## AXIN2 – Axin-2 in Homo sapiens

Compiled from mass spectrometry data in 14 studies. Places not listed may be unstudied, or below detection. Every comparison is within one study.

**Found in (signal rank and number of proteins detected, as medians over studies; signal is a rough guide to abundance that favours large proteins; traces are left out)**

SW480 cells  no. 4500 of 7900 (3 studies, 4100 to 5400)
LS180 cells  no. 5300 of 11000 (1 study)
HepG2 cells  no. 5000 of 8200 (3 studies, 3100 to 6500)
lymphoma cell lines  no. 5400 of 9100 (1 study)

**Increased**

MLN4924 (2 µM, 6 h) vs DMSO — human HEK293T cells — quantified only in MLN4924 6 h (n=3)
MLN4924 (2 µM, 24 h) vs DMSO — human HEK293T cells — quantified only in MLN4924 24 h (n=3)

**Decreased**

diclofenac vs DMSO vehicle — human HepG2 hepatoma cells — 1.7-fold (n=3)
day 4 vs day 0 of neuronal differentiation — H9 human embryonic stem cells differentiating into induced neurons by NGN2 induction — 1.6-fold (n=2)
day 6 vs day 0 of neuronal differentiation — H9 human embryonic stem cells differentiating into induced neurons by NGN2 induction — 1.7-fold (n=2)
day 8 vs day 0 of neuronal differentiation — H9 human embryonic stem cells differentiating into induced neurons by NGN2 induction — 1.7-fold (n=2)
day 10 vs day 0 of neuronal differentiation — H9 human embryonic stem cells differentiating into induced neurons by NGN2 induction — 1.6-fold (n=2)
day 12 vs day 0 of neuronal differentiation — H9 human embryonic stem cells differentiating into induced neurons by NGN2 induction — 1.7-fold (n=2)
acidic pH 6.4 vs pH 7.4, both in hypoxia — human SW1222 colorectal cancer cells — 1.8-fold (n=3)
SW620 vs SW480 cells — human SW620 colorectal adenocarcinoma cells vs human SW480 colorectal adenocarcinoma cells — 1.7-fold (n=3)

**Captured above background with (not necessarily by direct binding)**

AXIN1 pull-down vs rabbit IgG, both DMSO 30 min — immunoprecipitates from human HCT116 cells — quantified only in AXIN1 DMSO (n=4)

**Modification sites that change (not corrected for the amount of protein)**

S454 phosphorylation (Q9Y2T1): LB-100 (4 µM, 12 h) vs untreated — human SW-480 colorectal adenocarcinoma cells — 2.2-fold lower (n=4)
S493 phosphorylation (Q9Y2T1): 10% serum (10 min) vs untreated — human DLD-1 cells — 2.3-fold lower (n=4)
S573 phosphorylation (Q9Y2T1): LB-100 (4 µM, 12 h) vs untreated — human SW-480 colorectal adenocarcinoma cells — 1.8-fold lower (n=4)
S70 phosphorylation (Q9Y2T1): 10% serum (10 min) vs untreated — human cardiac myocytes (HCM) in culture — 3.5-fold lower (n=4)
S70 phosphorylation (Q9Y2T1): LB-100 (4 µM, 12 h) vs untreated — human SW-480 colorectal adenocarcinoma cells — quantified only in untreated (n=4)
T449 phosphorylation (Q9Y2T1): 10% serum (10 min) vs untreated — human DLD-1 cells — 3.5-fold lower (n=4)
T449 phosphorylation (Q9Y2T1): LB-100 (4 µM, 12 h) vs untreated — human SW-480 colorectal adenocarcinoma cells — 1.6-fold lower (n=4)
Y431 phosphorylation (Q9Y2T1): 10% serum (10 min) vs untreated — human DLD-1 cells — 16-fold higher (n=4)